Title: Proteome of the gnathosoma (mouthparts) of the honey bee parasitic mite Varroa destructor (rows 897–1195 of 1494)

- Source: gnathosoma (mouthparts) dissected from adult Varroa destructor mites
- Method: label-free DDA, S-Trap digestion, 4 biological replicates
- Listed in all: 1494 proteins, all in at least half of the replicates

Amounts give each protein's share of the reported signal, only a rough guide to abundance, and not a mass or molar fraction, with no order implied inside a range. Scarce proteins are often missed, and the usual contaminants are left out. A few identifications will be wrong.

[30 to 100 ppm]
- cytoplasmic actin, partial (BAF32577.1)
- cytochrome oxidase subunit 1 (mitochondrion) (BBI76485.1)
- disks large homolog 1-like isoform X1 (XP_022643399.1)
- putative gamma-glutamylcyclotransferase CG2811 isoform X1 (XP_022643441.1)
- protein obstructor-E-like (XP_022643651.1)
- ribose-phosphate pyrophosphokinase 2 isoform X1 (XP_022644013.1)
- uncharacterized protein LOC111243155 (XP_022644015.1)
- acyl-CoA synthetase family member 2, mitochondrial-like isoform X1 (XP_022644263.1)
- LDLR chaperone boca-like (XP_022644476.1)
- phosphatidylinositol transfer protein alpha isoform-like (XP_022644638.1)
- myosin heavy chain, muscle-like isoform X2 (XP_022644833.1)
- far upstream element-binding protein 3-like isoform X1 (XP_022644891.1)
- translocon-associated protein subunit beta-like (XP_022644909.1)
- acyl-CoA dehydrogenase family member 9, mitochondrial-like (XP_022645336.1)
- lysosomal acid lipase/cholesteryl ester hydrolase-like (XP_022645448.1)
- 26S proteasome non-ATPase regulatory subunit 6-like (XP_022645795.1)
- RNA-binding protein Rsf1-like (XP_022646263.1)
- erythrocyte band 7 integral membrane protein-like isoform X1 (XP_022646418.1)
- eukaryotic translation initiation factor 3 subunit I-like isoform X1 (XP_022646472.1)
- eukaryotic translation initiation factor 2 subunit 3-like (XP_022647057.1)
- syntaxin-like (XP_022647563.1)
- mitochondrial import inner membrane translocase subunit Tim13-B-like (XP_022647804.1)
- ubiquitin carboxyl-terminal hydrolase 14-like isoform X1 (XP_022647810.1)
- uncharacterized protein LOC111244889 (XP_022648164.1)
- 39S ribosomal protein L12, mitochondrial-like isoform X1 (XP_022648646.1)
- uncharacterized protein LOC111245245 (XP_022649083.1)
- uncharacterized protein LOC111245331 (XP_022649292.1)
- glutathione peroxidase-like isoform X1 (XP_022649475.1)
- dynactin subunit 2-like (XP_022649916.1)
- NADH dehydrogenase [ubiquinone] 1 alpha subcomplex subunit 5-like (XP_022649973.1)
- UPF0160 protein-like isoform X1 (XP_022650489.1)
- dynamin-like 120 kDa protein, mitochondrial (XP_022650526.1)
- mitochondrial 2-oxodicarboxylate carrier-like isoform X1 (XP_022650567.1)
- 26S proteasome non-ATPase regulatory subunit 14 (XP_022650752.1)
- peroxidase-like isoform X3 (XP_022650762.1)
- filamin-A-like isoform X1 (XP_022651060.1)
- isoleucine--tRNA ligase, cytoplasmic-like isoform X1 (XP_022651088.1)
- uncharacterized protein LOC111246380 (XP_022651609.1)
- uncharacterized protein LOC111246560 (XP_022652096.1)
- calponin homology domain-containing protein DDB_G0272472-like (XP_022652431.1)
- AP-2 complex subunit alpha-like isoform X1 (XP_022652524.1)
- glucose dehydrogenase (XP_022652666.1)
- peroxisomal acyl-coenzyme A oxidase 1-like isoform X1 (XP_022652851.1)
- transmembrane emp24 domain-containing protein bai-like (XP_022653375.1)
- eukaryotic translation initiation factor 4B-like (XP_022653413.1)
- prefoldin subunit 3-like isoform X2 (XP_022653442.1)
- uncharacterized protein LOC111247132 (XP_022653454.1)
- hsp90 co-chaperone Cdc37-like (XP_022653730.1)
- putative ATP-dependent RNA helicase me31b (XP_022653853.1)
- phosphoserine aminotransferase-like (XP_022653956.1)
- programmed cell death 6-interacting protein-like (XP_022654149.1)
- V-type proton ATPase subunit F-like (XP_022654192.1)
- galectin-4-like isoform X1 (XP_022654759.1)
- spermidine synthase-like isoform X1 (XP_022654929.1)
- ubiquitin thioesterase OTUB1-like (XP_022655073.1)
- glutamate receptor ionotropic, kainate 3-like (XP_022655446.1)
- ubiquitin carboxyl-terminal hydrolase 7-like (XP_022655876.1)
- uncharacterized protein LOC111248239 isoform X1 (XP_022655944.1)
- 2-hydroxyacyl-CoA lyase 1-like (XP_022656099.1)
- alpha-methylacyl-CoA racemase-like isoform X1 (XP_022656593.1)
- PITH domain-containing protein 1-like (XP_022656616.1)
- ELAV-like protein 1 (XP_022657447.1)
- polypyrimidine tract-binding protein 3-like isoform X1 (XP_022657532.1)
- vesicle-associated membrane protein 2-like (XP_022657653.1)
- cysteine desulfurase, mitochondrial-like (XP_022657675.1)
- leukocyte elastase inhibitor-like (XP_022657941.1)
- uncharacterized protein LOC111249200 isoform X1 (XP_022658493.1)
- acylphosphatase-1-like isoform X1 (XP_022658571.1)
- ubiquitin carboxyl-terminal hydrolase isozyme L3-like (XP_022658734.1)
- uncharacterized protein LOC111249657 (XP_022659528.1)
- proline-rich extensin-like protein EPR1 (XP_022659826.1)
- cuticle protein 14-like (XP_022660121.1)
- FK506-binding protein 2-like (XP_022661443.1)
- probable pterin-4-alpha-carbinolamine dehydratase (XP_022662399.1)
- proclotting enzyme-like (XP_022662993.1)
- uncharacterized protein LOC111251126 (XP_022663166.1)
- succinate dehydrogenase [ubiquinone] flavoprotein subunit, mitochondrial-like (XP_022663262.1)
- beta-mannosidase-like isoform X1 (XP_022663334.1)
- ancient ubiquitous protein 1 homolog isoform X1 (XP_022663336.1)
- uncharacterized protein LOC111251280 (XP_022663454.1)
- glycine-rich cell wall structural protein-like (XP_022664252.1)
- uncharacterized protein LOC111251708 isoform X1 (XP_022664321.1)
- alpha-2-macroglobulin-like isoform X6 (XP_022664848.1)
- nicotinamide N-methyltransferase-like (XP_022665104.1)
- cdc42 homolog (XP_022665688.1)
- neprilysin-1-like (XP_022666309.1)
- annulin-like isoform X1 (XP_022666441.1)
- uncharacterized protein LOC111252729 (XP_022666804.1)
- ribosomal oxygenase 2-like (XP_022666882.1)
- vacuolar protein sorting-associated protein 35-like (XP_022667039.1)
- protein ERGIC-53-like (XP_022667365.1)
- small COPII coat GTPase SAR1-like isoform X1 (XP_022667445.1)
- ankyrin-2-like isoform X6 (XP_022667557.1)
- alpha-soluble NSF attachment protein-like (XP_022667962.1)
- GDP-L-fucose synthase-like (XP_022668104.1)
- neuferricin-like isoform X1 (XP_022668209.1)
- V-type proton ATPase subunit H-like (XP_022668331.1)
- eukaryotic translation initiation factor 3 subunit M-like (XP_022668341.1)
- ubiquitin thioesterase OTU1-like (XP_022668401.1)
- 60S ribosomal protein L34-like (XP_022668599.1)
- 26S proteasome non-ATPase regulatory subunit 10-like (XP_022668666.1)
- COP9 signalosome complex subunit 4-like isoform X1 (XP_022669185.1)
- calsequestrin-2-like (XP_022669716.1)
- sideroflexin-3-like isoform X1 (XP_022669717.1)
- tyrosine--tRNA ligase, cytoplasmic-like (XP_022669725.1)
- 26S proteasome non-ATPase regulatory subunit 11-like (XP_022669804.1)
- actin-related protein 3-like isoform X1 (XP_022669831.1)
- succinyl-CoA:3-ketoacid coenzyme A transferase 2, mitochondrial-like isoform X1 (XP_022669928.1)
- eukaryotic peptide chain release factor subunit 1 isoform X1 (XP_022670350.1)
- electroneutral sodium bicarbonate exchanger 1-like isoform X1 (XP_022670356.1)
- uncharacterized protein LOC111254308 (XP_022670740.1)
- mitochondrial import receptor subunit TOM70-like isoform X1 (XP_022671091.1)
- cell division cycle and apoptosis regulator protein 1-like (XP_022671134.1)
- leukotriene A-4 hydrolase-like isoform X1 (XP_022671197.1)
- asparagine--tRNA ligase, cytoplasmic-like (XP_022671202.1)
- persulfide dioxygenase ETHE1, mitochondrial-like isoform X1 (XP_022671319.1)
- farnesyl pyrophosphate synthase-like isoform X1 (XP_022671522.1)
- cuticle protein-like (XP_022671543.1)
- uncharacterized protein LOC111254756 (XP_022671664.1)
- microtubule-associated protein Jupiter-like (XP_022672528.1)
- charged multivesicular body protein 1a-like (XP_022672549.1)
- putative defense protein 1 (XP_022673106.1)
- putative glucosylceramidase 3 (XP_022673324.1)
- ATP-dependent RNA helicase DDX1-like (XP_022673539.1)

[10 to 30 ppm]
- vitellogenin 2 (AFN88464.1)
- glutathione transfease, partial (CBV65837.1)
- arginine--tRNA ligase, cytoplasmic-like (XP_022643504.1)
- 60S ribosomal protein L35-like isoform X1 (XP_022643562.1)
- uncharacterized protein LOC111242911 (XP_022643624.1)
- innexin inx2-like (XP_022643712.1)
- thiosulfate sulfurtransferase/rhodanese-like domain-containing protein 1 isoform X1 (XP_022643739.1)
- vegetative cell wall protein gp1-like, partial (XP_022644257.1)
- 40S ribosomal protein S23 isoform X1 (XP_022644818.1)
- heat shock 70 kDa protein 1-like (XP_022645011.1)
- dosage compensation protein dpy-30-like isoform X1 (XP_022645071.1)
- calcium/calmodulin-dependent protein kinase type II delta chain-like isoform X1 (XP_022645081.1)
- V-type proton ATPase subunit C 1-A-like isoform X1 (XP_022645214.1)
- TRPL translocation defect protein 14-like isoform X1 (XP_022645533.1)
- excitatory amino acid transporter-like isoform X1 (XP_022645700.1)
- protein lin-7 homolog B-like (XP_022645713.1)
- uncharacterized protein LOC111243866 (XP_022645824.1)
- uncharacterized protein LOC111243854 isoform X1 (XP_022645841.1)
- patched domain-containing protein 3-like isoform X1 (XP_022645865.1)
- ATP-dependent zinc metalloprotease YME1 homolog (XP_022646468.1)
- NEDD8-activating enzyme E1 regulatory subunit-like isoform X1 (XP_022646490.1)
- adenylosuccinate lyase-like isoform X1 (XP_022646560.1)
- uncharacterized protein LOC111244180 isoform X1 (XP_022646711.1)
- 60S acidic ribosomal protein P0-like (XP_022646731.1)
- 26S proteasome non-ATPase regulatory subunit 4-like isoform X1 (XP_022646748.1)
- histone H2A-like (XP_022646937.1)
- hillarin-like isoform X2 (XP_022646997.1)
- vesicle-trafficking protein SEC22b-B-like (XP_022647036.1)
- wiskott-Aldrich syndrome protein family member 1-like (XP_022647426.1)
- transmembrane protein 245-like (XP_022647547.1)
- S-methyl-5'-thioadenosine phosphorylase-like (XP_022648294.1)
- uncharacterized protein LOC111245125 isoform X1 (XP_022648752.1)
- UV excision repair protein RAD23 homolog B-like isoform X1 (XP_022648924.1)
- single-stranded DNA-binding protein, mitochondrial-like (XP_022648976.1)
- eukaryotic initiation factor 4A-III isoform X1 (XP_022649066.1)
- cuticle protein 19.8-like (XP_022649111.1)
- uncharacterized protein LOC111245298 isoform X1 (XP_022649264.1)
- uncharacterized protein LOC111245402 (XP_022649459.1)
- uncharacterized protein LOC111245558 (XP_022649792.1)
- uncharacterized protein LOC111245677 isoform X1 (XP_022650064.1)
- uncharacterized protein LOC111245721 isoform X1 (XP_022650155.1)
- SAFB-like transcription modulator (XP_022650507.1)
- signal peptidase complex subunit 3-like (XP_022650720.1)
- platelet-activating factor acetylhydrolase IB subunit beta-like isoform X1 (XP_022650789.1)
- 1-acyl-sn-glycerol-3-phosphate acyltransferase gamma-like isoform X1 (XP_022651157.1)
- eukaryotic translation initiation factor 3 subunit G-like (XP_022651164.1)
- uncharacterized protein LOC111246435 isoform X1 (XP_022651747.1)
- peroxidase-like isoform X1 (XP_022651812.1)
- vacuolar protein sorting-associated protein VTA1 homolog (XP_022651912.1)
- glutathione reductase, mitochondrial-like (XP_022651922.1)
- cytochrome P450 4c3-like isoform X1 (XP_022652073.1)
- flocculation protein FLO11-like (XP_022652210.1)
- cleavage and polyadenylation specificity factor subunit 6-like (XP_022652568.1)
- protein TFG-like isoform X1 (XP_022653076.1)
- serine-threonine kinase receptor-associated protein-like (XP_022653893.1)
- phosphatidylinositide phosphatase SAC1-like (XP_022654096.1)
- verprolin-like (XP_022654209.1)
- protein-L-isoaspartate(D-aspartate) O-methyltransferase-like isoform X1 (XP_022654260.1)
- 2-oxoisovalerate dehydrogenase subunit beta, mitochondrial-like isoform X1 (XP_022654306.1)
- glutamate receptor ionotropic, kainate 2-like isoform X1 (XP_022654413.1)
- cuticle protein 65-like (XP_022654595.1)
- glyoxylate/succinic semialdehyde reductase 1-like isoform X1 (XP_022654774.1)
- 17-beta-hydroxysteroid dehydrogenase type 6-like (XP_022654801.1)
- lachesin-like (XP_022654843.1)
- uncharacterized protein LOC111247818 isoform X1 (XP_022654981.1)
- FK506-binding protein 4-like (XP_022654986.1)
- ubiquinone biosynthesis O-methyltransferase, mitochondrial-like (XP_022655117.1)
- NADH dehydrogenase [ubiquinone] 1 alpha subcomplex assembly factor 4-like (XP_022655134.1)
- valine--tRNA ligase-like (XP_022655201.1)
- uncharacterized transmembrane protein DDB_G0289901-like (XP_022655211.1)
- glutaminase liver isoform, mitochondrial-like isoform X1 (XP_022655450.1)
- uncharacterized protein LOC111248038 isoform X1 (XP_022655548.1)
- regulator of microtubule dynamics protein 1-like isoform X1 (XP_022655993.1)
- gamma-soluble NSF attachment protein-like (XP_022655999.1)
- sulfite oxidase-like (XP_022656018.1)
- proteolipid protein DM beta-like isoform X1 (XP_022656204.1)
- endochitinase A-like isoform X2 (XP_022656517.1)
- ras-related protein Ral-a-like isoform X1 (XP_022657042.1)
- uncharacterized protein LOC111248667 (XP_022657122.1)
- pterin-4-alpha-carbinolamine dehydratase-like (XP_022657134.1)
- tudor domain-containing protein 7B-like (XP_022657193.1)
- small glutamine-rich tetratricopeptide repeat-containing protein alpha-like (XP_022657345.1)
- UTP--glucose-1-phosphate uridylyltransferase-like isoform X1 (XP_022657495.1)
- synapsin-like (XP_022657736.1)
- tRNA selenocysteine 1-associated protein 1-like isoform X1 (XP_022657848.1)
- transcriptional activator protein Pur-beta-like isoform X1 (XP_022657928.1)
- uncharacterized protein LOC111248989 (XP_022657955.1)
- eukaryotic translation initiation factor 3 subunit E-A-like (XP_022658228.1)
- DNA-directed RNA polymerase II subunit RPB1-like isoform X3 (XP_022658649.1)
- translocon-associated protein subunit gamma-like (XP_022658651.1)
- lipoamide acyltransferase component of branched-chain alpha-keto acid dehydrogenase complex, mitochondrial-like (XP_022658685.1)
- cuticle protein 65-like (XP_022658946.1)
- tryptase-like (XP_022659020.1)
- UBX domain-containing protein 6-like isoform X1 (XP_022659041.1)
- lysine-rich arabinogalactan protein 19-like (XP_022659152.1)
- uncharacterized protein LOC111249523 isoform X1 (XP_022659243.1)
- peroxidase-like isoform X4 (XP_022660030.1)
- uncharacterized protein LOC111249935 isoform X1 (XP_022660154.1)
- 26S proteasome non-ATPase regulatory subunit 12-like (XP_022660180.1)
- importin-5-like (XP_022660277.1)
- paraspeckle component 1-like (XP_022660637.1)
- ATP-dependent RNA helicase vasa-like isoform X1 (XP_022660742.1)
- charged multivesicular body protein 4b-like (XP_022660806.1)
- long-chain-fatty-acid--CoA ligase 4-like (XP_022660887.1)
- ovalbumin-related protein X-like (XP_022661693.1)
- tropomyosin isoform X12 (XP_022661938.1)
- peptide deformylase, mitochondrial-like isoform X1 (XP_022662188.1)
- spidroin-2-like isoform X1 (XP_022662250.1)
- protein-glutamate O-methyltransferase-like isoform X1 (XP_022662575.1)
- vitelline membrane protein Vm26Ab-like (XP_022662923.1)
- endoplasmic reticulum resident protein 44-like isoform X1 (XP_022662949.1)
- ovostatin-like (XP_022663177.1)
- phosphoribosylformylglycinamidine synthase-like (XP_022663775.1)
- BAG domain-containing protein Samui-like (XP_022664046.1)
- pollen-specific leucine-rich repeat extensin-like protein 2 (XP_022664136.1)
- mitochondrial uncoupling protein 4-like (XP_022664399.1)
- signal recognition particle subunit SRP68-like (XP_022664581.1)
- alpha-2-macroglobulin-like isoform X11 (XP_022664853.1)
- uncharacterized protein LOC111251967 isoform X1 (XP_022664906.1)
- mitochondrial carrier homolog 2-like (XP_022664973.1)
- dehydrogenase/reductase SDR family member 4-like (XP_022665125.1)
- uncharacterized protein LOC111252100 isoform X1 (XP_022665266.1)
- pre-mRNA-processing factor 19-like (XP_022665301.1)
- uncharacterized protein LOC111252256 (XP_022665538.1)
- oxygen-dependent coproporphyrinogen-III oxidase-like (XP_022665622.1)
- eukaryotic translation initiation factor 4 gamma 1-like isoform X1 (XP_022665726.1)
- uncharacterized protein LOC111252609 isoform X1 (XP_022666527.1)
- F-actin-capping protein subunit beta isoforms 1 and 2-like (XP_022666769.1)
- protein ABHD11-like isoform X1 (XP_022666956.1)
- apoptotic chromatin condensation inducer in the nucleus-like (XP_022667042.1)
- lissencephaly-1 homolog isoform X1 (XP_022667087.1)
- solute carrier family 2, facilitated glucose transporter member 1-like isoform X1 (XP_022667193.1)
- dual specificity mitogen-activated protein kinase kinase 6-like (XP_022667260.1)
- protein lingerer-like isoform X1 (XP_022667296.1)
- vesicle-associated membrane protein 3-like isoform X1 (XP_022667305.1)
- vigilin-like isoform X1 (XP_022667645.1)
- uncharacterized protein LOC111253178 (XP_022667969.1)
- uncharacterized protein LOC111253215 (XP_022668066.1)
- kinesin light chain-like isoform X1 (XP_022668093.1)
- solute carrier family 12 member 4-like isoform X4 (XP_022668589.1)
- N-acetylated-alpha-linked acidic dipeptidase-like protein isoform X1 (XP_022668628.1)
- coatomer subunit beta-like isoform X1 (XP_022668765.1)
- eukaryotic translation initiation factor 3 subunit C-like (XP_022668868.1)
- plexin domain-containing protein 2-like isoform X1 (XP_022668902.1)
- serine/threonine-protein kinase SBK1-like isoform X1 (XP_022668937.1)
- adenylosuccinate synthetase-like isoform X1 (XP_022668982.1)
- endoribonuclease LACTB2-like isoform X1 (XP_022669041.1)
- rRNA 2'-O-methyltransferase fibrillarin-like (XP_022669096.1)
- Golgi reassembly-stacking protein 2-like isoform X1 (XP_022669115.1)
- V-type proton ATPase 116 kDa subunit a-like isoform X1 (XP_022669235.1)
- glutaredoxin-3-like (XP_022669367.1)
- CD109 antigen-like (XP_022669950.1)
- uncharacterized protein LOC111253948 (XP_022669964.1)
- H/ACA ribonucleoprotein complex subunit 1-like isoform X1 (XP_022670032.1)
- isovaleryl-CoA dehydrogenase, mitochondrial-like (XP_022670488.1)
- la protein homolog isoform X1 (XP_022670499.1)
- uncharacterized protein LOC111254285 (XP_022670701.1)
- interleukin enhancer-binding factor 2-like isoform X1 (XP_022670728.1)
- uncharacterized protein LOC111254543 (XP_022671221.1)
- BTB/POZ domain-containing protein KCTD16-like (XP_022671359.1)
- 12 kDa FK506-binding protein-like (XP_022671493.1)
- 5'-nucleotidase domain-containing protein 3-like (XP_022671747.1)
- uncharacterized protein LOC111254948 (XP_022672162.1)
- heterogeneous nuclear ribonucleoprotein L-like (XP_022672265.1)
- multidrug resistance-associated protein 1-like isoform X1 (XP_022672385.1)
- metaxin-1-like isoform X1 (XP_022672411.1)
- importin-7-like isoform X1 (XP_022672463.1)
- NSFL1 cofactor p47-like isoform X1 (XP_022672595.1)
- 1,5-anhydro-D-fructose reductase-like isoform X1 (XP_022672765.1)
- splicing factor U2AF 50 kDa subunit-like (XP_022672923.1)
- proline-rich extensin-like protein EPR1 (XP_022673138.1)
- uncharacterized protein LOC111255435 (XP_022673140.1)
- U1 small nuclear ribonucleoprotein A-like (XP_022673262.1)
- 60S ribosomal protein L18-like (XP_022673273.1)
- elongation of very long chain fatty acids protein F-like (XP_022673283.1)